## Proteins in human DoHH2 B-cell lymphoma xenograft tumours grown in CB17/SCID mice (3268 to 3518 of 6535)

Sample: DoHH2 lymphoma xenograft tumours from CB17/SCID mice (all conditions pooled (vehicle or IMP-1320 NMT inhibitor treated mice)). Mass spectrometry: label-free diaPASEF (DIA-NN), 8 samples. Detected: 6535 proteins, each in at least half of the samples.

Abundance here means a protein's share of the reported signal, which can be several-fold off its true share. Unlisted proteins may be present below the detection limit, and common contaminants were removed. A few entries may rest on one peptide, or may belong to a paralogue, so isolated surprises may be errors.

- Medium-chain acyl-CoA ligase ACSF2, mitochondrial (ACSF2) [24 ppm]
- Serine/threonine-protein kinase RIO2 (RIOK2) [24 ppm]
- 2-(3-amino-3-carboxypropyl)histidine synthase subunit 1 (DPH1) [24 ppm]
- Iron-sulfur cluster assembly 1 homolog, mitochondrial (ISCA1) [24 ppm]
- PAS domain-containing serine/threonine-protein kinase (PASK) [24 ppm]
- Protein kinase C iota type (PRKCI) [24 ppm]
- Retinol-binding protein 1 (RBP1) [24 ppm]
- NADH dehydrogenase [ubiquinone] 1 alpha subcomplex subunit 10, mitochondrial (NDUFA10) [24 ppm]
- Mitochondrial Rho GTPase 1 (RHOT1) [24 ppm, detected in 7 of 8]
- Nuclear pore complex protein Nup155 (NUP155) [24 ppm]
- Lipopolysaccharide-responsive and beige-like anchor protein (LRBA) [24 ppm]
- 2-(3-amino-3-carboxypropyl)histidine synthase subunit 2 (DPH2) [24 ppm]
- HLA class I histocompatibility antigen, A alpha chain (HLA-A) [24 ppm]
- Phosphoinositide 3-kinase adapter protein 1 (PIK3AP1) [23 ppm]
- WD repeat-containing protein 20 (WDR20) [23 ppm]
- DIS3-like exonuclease 2 (DIS3L2) [23 ppm]
- Cytochrome c oxidase subunit 7A2-like, mitochondrial (COX7A2L) [23 ppm]
- DNA-binding protein inhibitor ID-3 (ID3) [23 ppm]
- E3 ubiquitin-protein ligase RNF213 (RNF213) [23 ppm]
- WD repeat-containing protein 26 (WDR26) [23 ppm]
- E3 ubiquitin-protein ligase TRIM21 (TRIM21) [23 ppm]
- Non-structural maintenance of chromosomes element 4 homolog A (NSMCE4A) [23 ppm]
- DDB1- and CUL4-associated factor 11 (DCAF11) [23 ppm]
- Phosphoenolpyruvate carboxykinase, cytosolic [GTP] (PCK1) [23 ppm]
- Linker for activation of T-cells family member 2 (LAT2) [23 ppm]
- Metallo-beta-lactamase domain-containing protein 1 (MBLAC1) [23 ppm]
- E3 ubiquitin-protein ligase TRAF7 (TRAF7) [23 ppm, detected in 7 of 8]
- Intermembrane lipid transfer protein VPS13C (VPS13C) [23 ppm]
- MIT domain-containing protein 1 (MITD1) [23 ppm]
- E3 ubiquitin-protein ligase HECTD3 (HECTD3) [23 ppm]
- Dolichyl-diphosphooligosaccharide--protein glycosyltransferase subunit STT3A (STT3A) [23 ppm]
- Dual specificity mitogen-activated protein kinase kinase 4 (MAP2K4) [23 ppm]
- Transcription factor AP-4 (TFAP4) [23 ppm]
- Acyl-CoA-binding domain-containing protein 6 (ACBD6) [23 ppm]
- RNA polymerase II subunit A C-terminal domain phosphatase (CTDP1) [23 ppm]
- SLAM family member 6 (SLAMF6) [23 ppm]
- GPALPP motifs-containing protein 1 (GPALPP1) [23 ppm]
- Actin-histidine N-methyltransferase (SETD3) [23 ppm]
- Transmembrane emp24 domain-containing protein 2 (TMED2) [23 ppm]
- Cell cycle checkpoint protein RAD1 (RAD1) [23 ppm]
- Integrator complex subunit 7 (INTS7) [23 ppm]
- Armadillo repeat-containing protein 8 (ARMC8) [23 ppm]
- Chitinase domain-containing protein 1 (CHID1) [23 ppm]
- Non-structural maintenance of chromosomes element 1 homolog (NSMCE1) [23 ppm]
- Cell division cycle-associated protein 3 (CDCA3) [23 ppm]
- Ras-specific guanine nucleotide-releasing factor RalGPS2 (RALGPS2) [23 ppm]
- Wee1-like protein kinase (WEE1) [23 ppm]
- Striatin-4 (STRN4) [23 ppm]
- Ribonuclease P protein subunit p38 (RPP38) [23 ppm]
- Chaperone Ric-8A (RIC8A) [23 ppm]
- Phosphatidylinositol 4,5-bisphosphate 3-kinase catalytic subunit delta isoform (PIK3CD) [23 ppm]
- ARF GTPase-activating protein GIT1 (GIT1/GIT2) [23 ppm]
- Cyclin-dependent kinase 11B (CDK11B) [23 ppm]
- Bone marrow stromal antigen 2 (BST2) [23 ppm]
- Thioredoxin-related transmembrane protein 1 (TMX1) [23 ppm]
- FAS-associated factor 2 (FAF2) [23 ppm]
- Protein regulator of cytokinesis 1 (PRC1) [23 ppm]
- Mediator of RNA polymerase II transcription subunit 30 (MED30) [23 ppm]
- 3-ketodihydrosphingosine reductase (KDSR) [23 ppm]
- E3 ubiquitin-protein ligase NEDD4-like (NEDD4L) [23 ppm]
- Zinc finger protein 24 (ZNF24) [23 ppm]
- Signal transducing adapter molecule 1 (STAM) [23 ppm]
- Phosphatidylinositol 4-phosphate 5-kinase type-1 alpha (PIP5K1A) [23 ppm]
- Acyl-coenzyme A thioesterase 8 (ACOT8) [23 ppm]
- General transcription factor 3C polypeptide 5 (GTF3C5) [23 ppm]
- Abscission/NoCut checkpoint regulator (ZFYVE19) [23 ppm]
- Protein PET117 homolog, mitochondrial (PET117) [23 ppm, detected in 6 of 8]
- Protein phosphatase EYA3 (EYA3) [23 ppm]
- Serine/threonine-protein kinase MARK2 (MARK2/MARK3/MARK1) [23 ppm]
- Glucosamine-6-phosphate deaminase 2 (GNPDA2) [23 ppm]
- Small ribosomal subunit protein mS37 (CHCHD1) [23 ppm]
- Death domain-associated protein 6 (DAXX) [23 ppm]
- 1-phosphatidylinositol 3-phosphate 5-kinase (PIKFYVE) [23 ppm]
- Transmembrane protein 33 (TMEM33) [23 ppm]
- Rho guanine nucleotide exchange factor 18 (ARHGEF18) [23 ppm]
- SR-related and CTD-associated factor 4 (SCAF4) [23 ppm]
- Legumain (LGMN) [23 ppm, detected in 5 of 8]
- FAD-dependent oxidoreductase domain-containing protein 1 (FOXRED1) [23 ppm]
- BLOC-2 complex member HPS6 (HPS6) [23 ppm]
- Nesprin-2 (SYNE2) [23 ppm]
- Guanine nucleotide-binding protein-like 1 (GNL1) [23 ppm]
- CCR4-NOT transcription complex subunit 4 (CNOT4) [23 ppm]
- DNA-directed RNA polymerase I subunit RPA49 (POLR1E) [23 ppm]
- Signal peptidase complex subunit 3 (SPCS3) [23 ppm]
- Docking protein 1 (DOK1) [23 ppm]
- Pre-mRNA cleavage complex 2 protein Pcf11 (PCF11) [23 ppm]
- MAP7 domain-containing protein 1 (MAP7D1) [23 ppm]
- Rab11 family-interacting protein 1 (RAB11FIP1) [23 ppm]
- Procollagen C-endopeptidase enhancer 1 (PCOLCE) [23 ppm]
- E3 ubiquitin-protein ligase RNF138 (RNF138) [23 ppm]
- D-glutamate cyclase, mitochondrial (DGLUCY) [23 ppm]
- Protein arginine methyltransferase NDUFAF7, mitochondrial (NDUFAF7) [22 ppm]
- WD repeat-containing protein 44 (WDR44) [22 ppm]
- Ribosomal protein S6 kinase beta-2 (RPS6KB2) [22 ppm]
- CUE domain-containing protein 2 (CUEDC2) [22 ppm]
- Nuclear prelamin A recognition factor (NARF) [22 ppm]
- Spindle and kinetochore-associated protein 2 (SKA2) [22 ppm]
- E3 ubiquitin-protein ligase NEDD4 (NEDD4) [22 ppm]
- Torsin-1B (TOR1B) [22 ppm]
- Transport and Golgi organization protein 1 homolog (MIA3) [22 ppm]
- RNA 3'-terminal phosphate cyclase-like protein (RCL1) [22 ppm]
- Antiviral innate immune response receptor RIG-I (RIGI) [22 ppm]
- Adenylosuccinate synthetase isozyme 1 (ADSS1) [22 ppm]
- Valine--tRNA ligase, mitochondrial (VARS2) [22 ppm]
- Sigma non-opioid intracellular receptor 1 (SIGMAR1) [22 ppm, detected in 5 of 8]
- Unconventional myosin-Ic (MYO1C) [22 ppm]
- NF-kappa-B inhibitor beta (NFKBIB) [22 ppm]
- Probable ATP-dependent RNA helicase DDX49 (DDX49) [22 ppm]
- DNA excision repair protein ERCC-6-like (ERCC6L) [22 ppm]
- U5 small nuclear ribonucleoprotein TSSC4 (TSSC4) [22 ppm]
- U3 small nucleolar RNA-associated protein NOL7 (NOL7) [22 ppm]
- Heme-binding protein 1 (HEBP1) [22 ppm]
- Girdin (CCDC88A) [22 ppm]
- CCR4-NOT transcription complex subunit 9 (CNOT9) [22 ppm]
- Epsin-1 (EPN1) [22 ppm]
- E3 ubiquitin-protein ligase RAD18 (RAD18) [22 ppm]
- Activity-dependent neuroprotector homeobox protein (ADNP) [22 ppm]
- Neutral amino acid transporter B(0) (SLC1A5) [22 ppm]
- Creatine kinase S-type, mitochondrial (CKMT2/CKMT1A) [22 ppm, detected in 7 of 8]
- Peroxisomal acyl-coenzyme A oxidase 1 (ACOX1) [22 ppm]
- Mitochondrial inner membrane m-AAA protease component AFG3L2 (AFG3L2) [22 ppm]
- Zinc finger Ran-binding domain-containing protein 2 (ZRANB2) [22 ppm]
- Inactive tyrosine-protein kinase PRAG1 (PRAG1) [22 ppm]
- Ras-related protein Rab-9A (RAB9A) [22 ppm]
- Calcium homeostasis endoplasmic reticulum protein (CHERP) [22 ppm]
- Anion exchange protein 2 (SLC4A2) [22 ppm]
- Centrin-3 (CETN3) [22 ppm]
- Signal transducer and activator of transcription 6 (STAT6) [22 ppm]
- Titin (TTN) [22 ppm, detected in 7 of 8]
- A-kinase anchor protein 13 (AKAP13) [22 ppm]
- RalBP1-associated Eps domain-containing protein 1 (REPS1/REPS2) [22 ppm]
- Mismatch repair endonuclease PMS2 (PMS2) [22 ppm]
- Nischarin (NISCH) [22 ppm]
- Fermitin family homolog 2 (FERMT2) [22 ppm]
- NAD-dependent protein deacylase sirtuin-6 (SIRT6) [22 ppm]
- Transmembrane protein 131-like (TMEM131L) [22 ppm]
- Protein FAM168A (FAM168A) [22 ppm]
- Centrosomal protein of 41 kDa (CEP41) [22 ppm]
- Caveolin-1 (CAV1/CAV3) [22 ppm]
- Vacuolar protein sorting-associated protein 28 homolog (VPS28) [22 ppm]
- Zinc finger CCHC domain-containing protein 3 (ZCCHC3) [22 ppm]
- Phosphatidylinositol-3,5-bisphosphate 3-phosphatase MTMR3 (MTMR3) [22 ppm]
- Serine/threonine-protein phosphatase 2A 65 kDa regulatory subunit A beta isoform (PPP2R1B) [22 ppm]
- Anaphase-promoting complex subunit 10 (ANAPC10) [22 ppm]
- HAUS augmin-like complex subunit 1 (HAUS1) [22 ppm]
- tRNA-dihydrouridine(20) synthase [NAD(P)+]-like (DUS2) [22 ppm]
- Rab-like protein 6 (RABL6) [22 ppm]
- Kelch repeat and BTB domain-containing protein 4 (KBTBD4) [22 ppm]
- KICSTOR complex protein ITFG2 (ITFG2) [22 ppm]
- Bcl-2-like protein 13 (BCL2L13) [22 ppm]
- Vacuolar fusion protein MON1 homolog B (MON1B) [22 ppm]
- Chromodomain-helicase-DNA-binding protein 1-like (CHD1L) [22 ppm]
- Ubiquinone biosynthesis protein COQ9, mitochondrial (COQ9) [22 ppm]
- Endonuclease 8-like 1 (NEIL1) [22 ppm]
- DNA mismatch repair protein Msh3 (MSH3) [22 ppm]
- POU domain class 2-associating factor 1 (POU2AF1) [22 ppm]
- Dedicator of cytokinesis protein 11 (DOCK11) [22 ppm]
- RecQ-mediated genome instability protein 1 (RMI1) [22 ppm]
- DNA-directed RNA polymerase II subunit GRINL1A (POLR2M) [22 ppm]
- Uncharacterized protein C1orf122 (C1orf122) [22 ppm]
- Uridine diphosphate glucose pyrophosphatase NUDT22 (NUDT22) [22 ppm]
- Mitochondrial import receptor subunit TOM40 homolog (TOMM40) [22 ppm]
- SWI/SNF-related matrix-associated actin-dependent regulator of chromatin subfamily D member 1 (SMARCD1) [22 ppm]
- ATP-dependent RNA helicase DDX19A (DDX19A/DDX25) [22 ppm]
- Histone-lysine N-methyltransferase 2D (KMT2D) [22 ppm]
- Protein ELYS (AHCTF1) [22 ppm]
- RWD domain-containing protein 1 (RWDD1) [22 ppm]
- Very-long-chain enoyl-CoA reductase (TECR) [22 ppm]
- HLA class II histocompatibility antigen, DP alpha 1 chain (HLA-DPA1) [22 ppm]
- Cyclic AMP-dependent transcription factor ATF-2 (ATF2) [22 ppm]
- Sulfide:quinone oxidoreductase, mitochondrial (SQOR) [22 ppm]
- E3 ubiquitin-protein ligase HECTD1 (HECTD1) [22 ppm]
- Vacuolar protein sorting-associated protein 4A (VPS4A) [21 ppm]
- Myotilin (MYOT) [21 ppm, detected in 7 of 8]
- Sorting and assembly machinery component 50 homolog (SAMM50) [21 ppm]
- Protein SCO1 homolog, mitochondrial (SCO1) [21 ppm]
- FERM domain-containing protein 8 (FRMD8) [21 ppm]
- Ubiquitin-associated domain-containing protein 1 (UBAC1) [21 ppm]
- RNA polymerase II-associated protein 1 (RPAP1) [21 ppm]
- Small ribosomal subunit protein uS14m (MRPS14) [21 ppm]
- Dynein axonemal assembly factor 10 (DNAAF10) [21 ppm]
- COMM domain-containing protein 4 (COMMD4) [21 ppm]
- Protein HGH1 homolog (HGH1) [21 ppm]
- TBC1 domain family member 15 (TBC1D15) [21 ppm]
- Transcription factor RelB (RELB) [21 ppm]
- Kinesin light chain 2 (KLC2) [21 ppm]
- E3 ubiquitin-protein ligase makorin-2 (MKRN2) [21 ppm]
- Coiled-coil-helix-coiled-coil-helix domain-containing protein 5 (CHCHD5) [21 ppm]
- Eukaryotic translation initiation factor 2D (EIF2D) [21 ppm]
- Vinexin (SORBS3) [21 ppm]
- Nuclear factor of activated T-cells, cytoplasmic 2 (NFATC2) [21 ppm]
- Guanine nucleotide-binding protein subunit beta-5 (GNB5) [21 ppm]
- Influenza virus NS1A-binding protein (IVNS1ABP) [21 ppm]
- Serine/threonine-protein kinase PLK1 (PLK1) [21 ppm]
- H/ACA ribonucleoprotein complex subunit DKC1 (DKC1) [21 ppm]
- Denticleless protein homolog (DTL) [21 ppm]
- WD repeat domain phosphoinositide-interacting protein 3 (WDR45B) [21 ppm]
- E3 ubiquitin-protein ligase ZNRF2 (ZNRF2) [21 ppm]
- Nucleolar and coiled-body phosphoprotein 1 (NOLC1) [21 ppm]
- YEATS domain-containing protein 4 (YEATS4) [21 ppm]
- Segment polarity protein dishevelled homolog DVL-2 (DVL2) [21 ppm]
- S-adenosylmethionine decarboxylase proenzyme (AMD1) [21 ppm]
- Core histone macro-H2A.1 (MACROH2A1) [21 ppm]
- Signal recognition particle receptor subunit alpha (SRPRA) [21 ppm]
- Probable arginine--tRNA ligase, mitochondrial (RARS2) [21 ppm]
- Ubiquitin-associated protein 1 (UBAP1) [21 ppm]
- Histone acetyltransferase p300 (EP300) [21 ppm]
- Serpin-like protein HMSD (HMSD) [21 ppm]
- Non-structural maintenance of chromosomes element 3 homolog (NSMCE3) [21 ppm]
- Dolichol-phosphate mannosyltransferase subunit 1 (DPM1) [21 ppm]
- Inter-alpha-trypsin inhibitor heavy chain H3 (ITIH3) [21 ppm]
- Cyclin-dependent kinase inhibitor 1B (CDKN1B) [21 ppm]
- Centrosomal protein of 55 kDa (CEP55) [21 ppm]
- Telomerase Cajal body protein 1 (WRAP53) [21 ppm]
- ATP-dependent RNA helicase DDX24 (DDX24) [21 ppm]
- DDB1- and CUL4-associated factor 16 (DCAF16) [21 ppm]
- Luc7-like protein 3 (LUC7L3) [21 ppm]
- E3 ubiquitin-protein ligase RNF25 (RNF25) [21 ppm]
- Zinc finger protein 346 (ZNF346) [21 ppm]
- NAD(P)H oxidoreductase RTN4IP1, mitochondrial (RTN4IP1) [21 ppm]
- RNA ligase 1 (RLIG1) [21 ppm]
- Leucyl-cystinyl aminopeptidase (LNPEP) [21 ppm]
- Phosphorylase b kinase regulatory subunit alpha, liver isoform (PHKA2) [21 ppm]
- Anaphase-promoting complex subunit 5 (ANAPC5) [21 ppm]
- N-alpha-acetyltransferase 16, NatA auxiliary subunit (NAA16) [21 ppm]
- Alpha-ketoglutarate-dependent dioxygenase alkB homolog 4 (ALKBH4) [21 ppm]
- Zinc finger protein 384 (ZNF384/ZNF362) [21 ppm]
- Ras-related protein Rab-30 (RAB30) [21 ppm]
- Putative heat shock protein HSP 90-alpha A5 (HSP90AA5P) [21 ppm, detected in 6 of 8]
- Protein RER1 (RER1) [21 ppm]
- Signal-induced proliferation-associated protein 1 (SIPA1) [21 ppm]
- Actin-related protein 6 (ACTR6) [21 ppm]
- Arf-GAP domain and FG repeat-containing protein 2 (AGFG2) [21 ppm]
- FH1/FH2 domain-containing protein 1 (FHOD1) [21 ppm]
- Fanconi anemia group I protein (FANCI) [21 ppm]
- Zinc finger protein 593 (ZNF593) [21 ppm]
- UPF0688 protein C1orf174 (C1orf174) [21 ppm]
- Transcription initiation factor TFIID subunit 9 (TAF9/TAF9B) [21 ppm]
- Nuclear envelope pore membrane protein POM 121C (POM121C/POM121) [21 ppm]
- Transcription factor JunD (JUND) [21 ppm]
- N-alpha-acetyltransferase 30 (NAA30) [21 ppm]
- DNA/RNA-binding protein KIN17 (KIN) [21 ppm]
- Ankyrin repeat domain-containing protein 17 (ANKRD17) [21 ppm]
- Inter-alpha-trypsin inhibitor heavy chain H4 (ITIH4) [21 ppm]
- Ribosome biogenesis protein BOP1 (BOP1) [21 ppm]
- Ubiquitin-conjugating enzyme E2 D1 (UBE2D1/UBE2D4) [21 ppm]
- G1/S-specific cyclin-D3 (CCND3) [21 ppm]
- Ras-related protein Rab-3D (RAB3D) [21 ppm]
- Aryl hydrocarbon receptor nuclear translocator (ARNT) [21 ppm]
- Tetratricopeptide repeat protein 9A (TTC9) [21 ppm]
- E3 ubiquitin-protein ligase RNF220 (RNF220) [20 ppm]